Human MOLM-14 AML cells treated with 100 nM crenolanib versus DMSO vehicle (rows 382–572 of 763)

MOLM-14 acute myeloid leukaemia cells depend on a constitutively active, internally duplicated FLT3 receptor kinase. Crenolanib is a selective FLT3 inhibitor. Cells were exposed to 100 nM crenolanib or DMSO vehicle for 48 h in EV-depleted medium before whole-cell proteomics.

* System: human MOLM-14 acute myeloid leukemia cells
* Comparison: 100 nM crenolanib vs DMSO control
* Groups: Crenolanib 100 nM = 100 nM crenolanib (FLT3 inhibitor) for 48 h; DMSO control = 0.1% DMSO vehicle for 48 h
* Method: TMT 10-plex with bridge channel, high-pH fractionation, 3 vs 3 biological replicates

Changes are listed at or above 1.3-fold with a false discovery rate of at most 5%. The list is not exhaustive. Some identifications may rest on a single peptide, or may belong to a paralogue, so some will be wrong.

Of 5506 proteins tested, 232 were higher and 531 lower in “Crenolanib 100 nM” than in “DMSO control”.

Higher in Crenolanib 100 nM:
ITPR2 (Inositol 1,4,5-trisphosphate-gated calcium channel ITPR2) [Q14571]: 1.3×, 3/3 agree; LYZ (Lysozyme C) [P61626]: 1.3×, 3/3 agree; OARD1 (ADP-ribose glycohydrolase OARD1) [Q9Y530]: 1.3×, 3/3 agree; MAP7D2 (MAP7 domain-containing protein 2) [Q96T17]: 1.3×, 3/3 agree; C11orf68 (UPF0696 protein C11orf68) [Q9H3H3]: 1.3×, 3/3 agree; LSM5 (U6 snRNA-associated Sm-like protein LSm5) [Q9Y4Y9]: 1.3×, 3/3 agree; SLC25A1 (Tricarboxylate transport protein, mitochondrial) [P53007]: 1.3×, 3/3 agree; MDH2 (Malate dehydrogenase, mitochondrial) [P40926]: 1.3×, 3/3 agree; H1-3 (Histone H1.3) [P16402]: 1.3×, 3/3 agree; NDUFA3 (NADH dehydrogenase [ubiquinone] 1 alpha subcomplex subunit 3) [O95167]: 1.3×, 3/3 agree.
ACAT1 (Acetyl-CoA acetyltransferase, mitochondrial) [P24752]: 1.3×, 3/3 agree; SRRM1 (Serine/arginine repetitive matrix protein 1) [Q8IYB3]: 1.3×, 3/3 agree; PHB1 (Prohibitin 1) [P35232]: 1.3×, 3/3 agree; RALY (RNA-binding protein Raly) [Q9UKM9]: 1.3×, 3/3 agree; PRR12 (Proline-rich protein 12) [Q9ULL5]: 1.3×, 3/3 agree; PBXIP1 (Pre-B-cell leukemia transcription factor-interacting protein 1) [Q96AQ6]: 1.3×, 3/3 agree; HCK (Tyrosine-protein kinase HCK) [P08631]: 1.3×, 3/3 agree; ATP5F1A (ATP synthase F(1) complex subunit alpha, mitochondrial) [P25705]: 1.3×, 3/3 agree; MAN2B1 (Lysosomal alpha-mannosidase) [O00754]: 1.3×, 3/3 agree; GOT2 (Aspartate aminotransferase, mitochondrial) [P00505]: 1.3×, 3/3 agree.
ANXA5 (Annexin A5) [P08758]: 1.3×, 3/3 agree; HADHB (Trifunctional enzyme subunit beta, mitochondrial) [P55084]: 1.3×, 3/3 agree; MACROH2A2 (Core histone macro-H2A.2) [Q9P0M6]: 1.3×, 3/3 agree; UQCC1 (Ubiquinol-cytochrome c reductase complex assembly factor 1) [Q9NVA1]: 1.3×, 3/3 agree; COX6C (Cytochrome c oxidase subunit 6C) [P09669]: 1.3×, 3/3 agree; VDAC1 (Non-selective voltage-gated ion channel VDAC1) [P21796]: 1.3×, 3/3 agree; GSN (Gelsolin) [P06396]: 1.3×, 3/3 agree; PDCD4 (Programmed cell death protein 4) [Q53EL6]: 1.3×, 3/3 agree; MECP2 (Methyl-CpG-binding protein 2) [P51608]: 1.3×, 3/3 agree; MT-ATP6 (ATP synthase F(0) complex subunit a) [P00846]: 1.3×, 3/3 agree.
FXN (Frataxin, mitochondrial) [Q16595]: 1.3×, 3/3 agree; H2AZ2 (Histone H2A.V) [Q71UI9]: 1.3×, 3/3 agree; NDUFB1 (NADH dehydrogenase [ubiquinone] 1 beta subcomplex subunit 1) [O75438]: 1.3×, 3/3 agree; OSBPL2 (Oxysterol-binding protein-related protein 2) [Q9H1P3]: 1.3×, 3/3 agree; DECR1 (2,4-dienoyl-CoA reductase [(3E)-enoyl-CoA-producing], mitochondrial) [Q16698]: 1.3×, 3/3 agree; ACAD8 (Isobutyryl-CoA dehydrogenase, mitochondrial) [Q9UKU7]: 1.3×, 3/3 agree; NDUFC2 (NADH dehydrogenase [ubiquinone] 1 subunit C2) [O95298]: 1.3×, 3/3 agree; GGPS1 (Geranylgeranyl pyrophosphate synthase) [O95749]: 1.3×, 3/3 agree; MPO (Myeloperoxidase) [P05164]: 1.3×, 3/3 agree; CTBP1 (C-terminal-binding protein 1) [Q13363]: 1.3×, 3/3 agree.
GAA (Lysosomal alpha-glucosidase) [P10253]: 1.3×, 3/3 agree; ALDH5A1 (Succinate-semialdehyde dehydrogenase, mitochondrial) [P51649]: 1.3×, 3/3 agree.

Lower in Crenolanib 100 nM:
KNOP1 (Lysine-rich nucleolar protein 1) [Q1ED39]: 1.6×, 3/3 agree; PREPL (Prolyl endopeptidase-like) [Q4J6C6]: 1.6×, 3/3 agree; DHX30 (ATP-dependent RNA helicase DHX30) [Q7L2E3]: 1.6×, 3/3 agree; TK1 (Thymidine kinase, cytosolic) [P04183]: 1.6×, 3/3 agree; CCNB2 (G2/mitotic-specific cyclin-B2) [O95067]: 1.6×, 3/3 agree; IRF8 (Interferon regulatory factor 8) [Q02556]: 1.6×, 3/3 agree; INF2 (Inverted formin-2) [Q27J81]: 1.6×, 3/3 agree; SLC39A14 (Metal cation symporter ZIP14) [Q15043]: 1.6×, 3/3 agree.
NCAPH (Condensin complex subunit 2) [Q15003]: 1.6×, 3/3 agree; ATAD2 (ATPase family AAA domain-containing protein 2) [Q6PL18]: 1.6×, 3/3 agree; LIMD1 (LIM domain-containing protein 1) [Q9UGP4]: 1.6×, 3/3 agree; NECTIN2 (Nectin-2) [Q92692]: 1.6×, 3/3 agree; DIAPH3 (Protein diaphanous homolog 3) [Q9NSV4]: 1.6×, 3/3 agree; HM13 (Signal peptide peptidase) [Q8TCT9]: 1.6×, 3/3 agree; MMP14 (Matrix metalloproteinase-14) [P50281]: 1.6×, 3/3 agree; TFDP1 (Transcription factor Dp-1) [Q14186]: 1.6×, 3/3 agree.
CENPF (Centromere protein F) [P49454]: 1.6×, 3/3 agree; TMEM259 (Membralin) [Q4ZIN3]: 1.6×, 3/3 agree; KIF2C (Kinesin-like protein KIF2C) [Q99661]: 1.6×, 3/3 agree; CHCHD2 (Coiled-coil-helix-coiled-coil-helix domain-containing protein 2) [Q9Y6H1]: 1.6×, 3/3 agree; CWC15 (Spliceosome-associated protein CWC15 homolog) [Q9P013]: 1.6×, 3/3 agree; ARPP19 (cAMP-regulated phosphoprotein 19) [P56211]: 1.6×, 3/3 agree; YBX3 (Y-box-binding protein 3) [P16989]: 1.6×, 3/3 agree; MIS18BP1 (Mis18-binding protein 1) [Q6P0N0]: 1.6×, 3/3 agree.
DDX5 (Probable ATP-dependent RNA helicase DDX5) [P17844]: 1.6×, 3/3 agree; ITGA4 (Integrin alpha-4) [P13612]: 1.6×, 3/3 agree; SHCBP1 (SHC SH2 domain-binding protein 1) [Q8NEM2]: 1.5×, 3/3 agree; PRTN3 (Myeloblastin) [P24158]: 1.5×, 3/3 agree; YME1L1 (ATP-dependent zinc metalloprotease YME1L1) [Q96TA2]: 1.5×, 3/3 agree; FEM1B (Protein fem-1 homolog B) [Q9UK73]: 1.5×, 3/3 agree; ENOSF1 (Mitochondrial enolase superfamily member 1) [Q7L5Y1]: 1.5×, 3/3 agree; MT1X (Metallothionein-1X) [P80297]: 1.5×, 3/3 agree.
PDXDC1 (Pyridoxal-dependent decarboxylase domain-containing protein 1) [Q6P996]: 1.5×, 3/3 agree; YBX1 (Y-box-binding protein 1) [P67809]: 1.5×, 3/3 agree; SYAP1 (Synapse-associated protein 1) [Q96A49]: 1.5×, 3/3 agree; ERBIN (Erbin) [Q96RT1]: 1.5×, 3/3 agree; SLC2A1 (Solute carrier family 2, facilitated glucose transporter member 1) [P11166]: 1.5×, 3/3 agree; FUS (RNA-binding protein FUS) [P35637]: 1.5×, 3/3 agree; PRIM1 (DNA primase small subunit) [P49642]: 1.5×, 3/3 agree; VIM (Vimentin) [P08670]: 1.5×, 3/3 agree.
UBE2H (Ubiquitin-conjugating enzyme E2 H) [P62256]: 1.5×, 3/3 agree; CTU1 (Cytoplasmic tRNA 2-thiolation protein 1) [Q7Z7A3]: 1.5×, 3/3 agree; OTUD4 (OTU domain-containing protein 4) [Q01804]: 1.5×, 3/3 agree; HSP90AB4P (Putative heat shock protein HSP 90-beta 4) [Q58FF6]: 1.5×, 3/3 agree; CSF2RA (Granulocyte-macrophage colony-stimulating factor receptor subunit alpha) [P15509]: 1.5×, 3/3 agree; ORC6 (Origin recognition complex subunit 6) [Q9Y5N6]: 1.5×, 3/3 agree; PANK2 (Pantothenate kinase 2, mitochondrial) [Q9BZ23]: 1.5×, 3/3 agree; CEP55 (Centrosomal protein of 55 kDa) [Q53EZ4]: 1.5×, 3/3 agree.
ECD (Protein ecdysoneless homolog) [O95905]: 1.5×, 3/3 agree; DNAJB14 (DnaJ homolog subfamily B member 14) [Q8TBM8]: 1.5×, 3/3 agree; YTHDF2 (YTH domain-containing family protein 2) [Q9Y5A9]: 1.5×, 3/3 agree; MAT2A (S-adenosylmethionine synthase isoform type-2) [P31153]: 1.5×, 3/3 agree; CHAF1B (Chromatin assembly factor 1 subunit B) [Q13112]: 1.5×, 3/3 agree; SDE2 (Splicing regulator SDE2) [Q6IQ49]: 1.5×, 3/3 agree; AKAP1 (A-kinase anchor protein 1, mitochondrial) [Q92667]: 1.5×, 3/3 agree; DDX21 (Nucleolar RNA helicase 2) [Q9NR30]: 1.5×, 3/3 agree.
CT45A1 (Cancer/testis antigen family 45 member A1) [Q5HYN5]: 1.5×, 3/3 agree; CRACR2A (EF-hand calcium-binding domain-containing protein 4B) [Q9BSW2]: 1.5×, 3/3 agree; SKA1 (SKA complex subunit 1) [Q96BD8]: 1.5×, 3/3 agree; TRMT61B (tRNA (adenine(58)-N(1))-methyltransferase, mitochondrial) [Q9BVS5]: 1.5×, 3/3 agree; PYROXD1 (Pyridine nucleotide-disulfide oxidoreductase domain-containing protein 1) [Q8WU10]: 1.5×, 3/3 agree; FAR1 (Fatty acyl-CoA reductase 1) [Q8WVX9]: 1.5×, 3/3 agree; FAM50A (Protein FAM50A) [Q14320]: 1.5×, 3/3 agree; UBAP1 (Ubiquitin-associated protein 1) [Q9NZ09]: 1.5×, 3/3 agree.
NAAA (N-acylethanolamine-hydrolyzing acid amidase) [Q02083]: 1.5×, 3/3 agree; SORT1 (Sortilin) [Q99523]: 1.5×, 3/3 agree; SLC4A7 (Sodium bicarbonate cotransporter 3) [Q9Y6M7]: 1.5×, 3/3 agree; TMF1 (TATA element modulatory factor) [P82094]: 1.5×, 3/3 agree; TXNDC9 (Thioredoxin domain-containing protein 9) [O14530]: 1.5×, 3/3 agree; MRPL11 (Large ribosomal subunit protein uL11m) [Q9Y3B7]: 1.5×, 3/3 agree; UQCC5 (Ubiquinol-cytochrome c reductase complex assembly factor 5) [Q8WVI0]: 1.5×, 3/3 agree; BAZ1A (Bromodomain adjacent to zinc finger domain protein 1A) [Q9NRL2]: 1.5×, 3/3 agree.
DGKE (Diacylglycerol kinase epsilon) [P52429]: 1.5×, 3/3 agree; MRPL37 (Large ribosomal subunit protein mL37) [Q9BZE1]: 1.5×, 3/3 agree; CAMSAP1 (Calmodulin-regulated spectrin-associated protein 1) [Q5T5Y3]: 1.5×, 3/3 agree; NOP53 (Ribosome biogenesis protein NOP53) [Q9NZM5]: 1.5×, 3/3 agree; OGFOD1 (Prolyl 3-hydroxylase OGFOD1) [Q8N543]: 1.5×, 3/3 agree; CD44 (CD44 antigen) [P16070]: 1.5×, 3/3 agree; CDK1 (Cyclin-dependent kinase 1) [P06493]: 1.5×, 3/3 agree; LYRM7 (Complex III assembly factor LYRM7) [Q5U5X0]: 1.5×, 3/3 agree.
GOLGA5 (Golgin subfamily A member 5) [Q8TBA6]: 1.5×, 3/3 agree; G3BP2 (Ras GTPase-activating protein-binding protein 2) [Q9UN86]: 1.5×, 3/3 agree; CHMP5 (Charged multivesicular body protein 5) [Q9NZZ3]: 1.5×, 3/3 agree; SRSF2 (Serine/arginine-rich splicing factor 2) [Q01130]: 1.5×, 3/3 agree; TBC1D1 (TBC1 domain family member 1) [Q86TI0]: 1.5×, 3/3 agree; PLAUR (Urokinase plasminogen activator surface receptor) [Q03405]: 1.5×, 3/3 agree; DROSHA (Ribonuclease 3) [Q9NRR4]: 1.5×, 3/3 agree; HAUS7 (HAUS augmin-like complex subunit 7) [Q99871]: 1.5×, 3/3 agree.
GABARAPL2 (Gamma-aminobutyric acid receptor-associated protein-like 2) [P60520]: 1.5×, 3/3 agree; DAG1 (Dystroglycan 1) [Q14118]: 1.5×, 3/3 agree; TRMT10C (tRNA methyltransferase 10 homolog C) [Q7L0Y3]: 1.5×, 3/3 agree; QRICH1 (Transcriptional regulator QRICH1) [Q2TAL8]: 1.5×, 3/3 agree; HIGD1A (HIG1 domain family member 1A, mitochondrial) [Q9Y241]: 1.5×, 3/3 agree; ADI1 (Acireductone dioxygenase) [Q9BV57]: 1.5×, 3/3 agree; DUT (Deoxyuridine 5'-triphosphate nucleotidohydrolase, mitochondrial) [P33316]: 1.5×, 3/3 agree; ITGB6 (Integrin beta-6) [P18564]: 1.5×, 3/3 agree.
SYNRG (Synergin gamma) [Q9UMZ2]: 1.5×, 3/3 agree; TIMM23 (Mitochondrial import inner membrane translocase subunit Tim23) [O14925]: 1.4×, 3/3 agree; SUGP1 (SURP and G-patch domain-containing protein 1) [Q8IWZ8]: 1.4×, 3/3 agree; MTFR2 (Mitochondrial fission regulator 2) [Q6P444]: 1.4×, 3/3 agree; DNMT1 (DNA (cytosine-5)-methyltransferase 1) [P26358]: 1.4×, 3/3 agree; EHMT2 (Histone-lysine N-methyltransferase EHMT2) [Q96KQ7]: 1.4×, 3/3 agree; NOSIP (Nitric oxide synthase-interacting protein) [Q9Y314]: 1.4×, 3/3 agree; POLA1 (DNA polymerase alpha catalytic subunit) [P09884]: 1.4×, 3/3 agree.
FAM32A (Protein FAM32A) [Q9Y421]: 1.4×, 3/3 agree; C2orf49 (Ashwin) [Q9BVC5]: 1.4×, 3/3 agree; GINS2 (DNA replication complex GINS protein PSF2) [Q9Y248]: 1.4×, 3/3 agree; GOLPH3L (Golgi phosphoprotein 3-like) [Q9H4A5]: 1.4×, 3/3 agree; SIL1 (Nucleotide exchange factor SIL1) [Q9H173]: 1.4×, 3/3 agree; MALSU1 (Mitochondrial assembly of ribosomal large subunit protein 1) [Q96EH3]: 1.4×, 3/3 agree; COMMD6 (COMM domain-containing protein 6) [Q7Z4G1]: 1.4×, 3/3 agree; PPP1R2 (Protein phosphatase inhibitor 2) [P41236]: 1.4×, 3/3 agree.
MRPS23 (Small ribosomal subunit protein mS23) [Q9Y3D9]: 1.4×, 3/3 agree; ZNHIT2 (Zinc finger HIT domain-containing protein 2) [Q9UHR6]: 1.4×, 3/3 agree; CNOT4 (CCR4-NOT transcription complex subunit 4) [O95628]: 1.4×, 3/3 agree; CDKAL1 (Threonylcarbamoyladenosine tRNA methylthiotransferase) [Q5VV42]: 1.4×, 3/3 agree; HCLS1 (Hematopoietic lineage cell-specific protein) [P14317]: 1.4×, 3/3 agree; SCO1 (Protein SCO1 homolog, mitochondrial) [O75880]: 1.4×, 3/3 agree; DFFA (DNA fragmentation factor subunit alpha) [O00273]: 1.4×, 3/3 agree; HMGCR (3-hydroxy-3-methylglutaryl-coenzyme A reductase) [P04035]: 1.4×, 3/3 agree.
SAFB (Scaffold attachment factor B1) [Q15424]: 1.4×, 3/3 agree; MRPL28 (Large ribosomal subunit protein bL28m) [Q13084]: 1.4×, 3/3 agree; CHCHD7 (Coiled-coil-helix-coiled-coil-helix domain-containing protein 7) [Q9BUK0]: 1.4×, 3/3 agree; NCAPG2 (Condensin-2 complex subunit G2) [Q86XI2]: 1.4×, 3/3 agree; C9orf78 (Splicing factor C9orf78) [Q9NZ63]: 1.4×, 3/3 agree; BID (BH3-interacting domain death agonist) [P55957]: 1.4×, 3/3 agree; TIMM8B (Mitochondrial import inner membrane translocase subunit Tim8 B) [Q9Y5J9]: 1.4×, 3/3 agree; YIPF4 (Protein YIPF4) [Q9BSR8]: 1.4×, 3/3 agree.
GIGYF2 (GRB10-interacting GYF protein 2) [Q6Y7W6]: 1.4×, 3/3 agree; CHAF1A (Chromatin assembly factor 1 subunit A) [Q13111]: 1.4×, 3/3 agree; EMSY (BRCA2-interacting transcriptional repressor EMSY) [Q7Z589]: 1.4×, 3/3 agree; MRPL9 (Large ribosomal subunit protein bL9m) [Q9BYD2]: 1.4×, 3/3 agree; HAX1 (HCLS1-associated protein X-1) [O00165]: 1.4×, 3/3 agree; MGA (MAX gene-associated protein) [Q8IWI9]: 1.4×, 3/3 agree; CHCHD1 (Small ribosomal subunit protein mS37) [Q96BP2]: 1.4×, 3/3 agree; CENPU (Centromere protein U) [Q71F23]: 1.4×, 3/3 agree.
MRPL53 (Large ribosomal subunit protein mL53) [Q96EL3]: 1.4×, 3/3 agree; STRIP1 (Striatin-interacting protein 1) [Q5VSL9]: 1.4×, 3/3 agree; CHMP4B (Charged multivesicular body protein 4b) [Q9H444]: 1.4×, 3/3 agree; ABCF2 (ATP-binding cassette sub-family F member 2) [Q9UG63]: 1.4×, 3/3 agree; SHKBP1 (SH3KBP1-binding protein 1) [Q8TBC3]: 1.4×, 3/3 agree; CRYBG1 (Beta/gamma crystallin domain-containing protein 1) [Q9Y4K1]: 1.4×, 3/3 agree; CD81 (CD81 antigen) [P60033]: 1.4×, 3/3 agree; TRUB1 (Pseudouridylate synthase TRUB1) [Q8WWH5]: 1.4×, 3/3 agree.
STEEP1 (STING ER exit protein) [Q9H5V9]: 1.4×, 3/3 agree; DTNA (Dystrobrevin alpha) [Q9Y4J8]: 1.4×, 3/3 agree; CEP43 (Centrosomal protein 43) [O95684]: 1.4×, 3/3 agree; TTC38 (Tetratricopeptide repeat protein 38) [Q5R3I4]: 1.4×, 3/3 agree; QSOX2 (Sulfhydryl oxidase 2) [Q6ZRP7]: 1.4×, 3/3 agree.